**YGR266W – Uncharacterized protein YGR266W in Saccharomyces cerevisiae**

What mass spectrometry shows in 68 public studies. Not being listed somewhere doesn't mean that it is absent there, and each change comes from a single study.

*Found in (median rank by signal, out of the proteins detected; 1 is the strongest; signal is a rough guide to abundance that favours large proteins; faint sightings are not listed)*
- meiotic cells — no. 1100 of 2600 (1 study)
- cultured cells — no. 1400 of 3500 (59 studies, middle half 1200 to 1700)

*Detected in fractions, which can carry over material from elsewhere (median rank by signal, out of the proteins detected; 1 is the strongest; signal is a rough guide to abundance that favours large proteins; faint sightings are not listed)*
- cultured cells, nucleus — no. 270 of 3400 (1 study)
- cultured cells, mitochondria — no. 490 of 2900 (4 studies, 420 to 640)
- cultured cells, crude membranes — no. 770 of 3500 (1 study)
- cultured cells, chromatin — no. 1000 of 4600 (1 study)
- cultured cells, insoluble fraction — no. 900 of 3200 (2 studies, 830 to 970)
- cultured cells, 6,000 g pellet — no. 1100 of 4000 (1 study)

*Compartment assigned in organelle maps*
- plasma membrane — yeast cells
- vacuole — yeast cells

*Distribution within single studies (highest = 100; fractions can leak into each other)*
- fractions of cultured cells: crude membranes 100, ER membranes, Rtn1 immunoisolation 63, whole 52, carbonate-washed membranes 50
- fractions of cultured cells: 6,000 g pellet 100, 1,000 g pellet 94, 3,000 g pellet 88, 12,000 g pellet 69, down to 78,000 g pellet 1

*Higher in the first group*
- 10 h vs 0 h in sporulation medium [diploid SK1 budding yeast cells]: 2.5× (n=3)
- PAN3 deletion vs wild type [Saccharomyces cerevisiae cells]: 1.5× (n=4)
- 2 h glycerol at 37°C vs glucose, wild type [Saccharomyces cerevisiae BY4741 cells]: 1.7× (n=4)
- ethanol vs glucose as carbon source, wild type [Saccharomyces cerevisiae cells]: 1.6× (n=4)
- oleate vs glucose as carbon source [whole cells of Saccharomyces cerevisiae strain BY4741]: 1.8× (n=4)

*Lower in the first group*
- 42 °C for 30 min then recovery at 25 °C vs 25 °C [soluble fraction of Saccharomyces cerevisiae cultures]: 3× (n=3)
- nitrogen limitation (C/N 30) vs carbon limitation [Saccharomyces cerevisiae chemostat cultures at dilution rate 0.2 per hour]: 1.4× (n=2)
- nitrogen limitation (C/N 50) vs carbon limitation [Saccharomyces cerevisiae chemostat cultures at dilution rate 0.2 per hour]: 1.5× (n=2)
- ndt80 deletion vs wild type, both at 10 h in sporulation medium [diploid SK1 budding yeast cells]: 1.8× (n=3)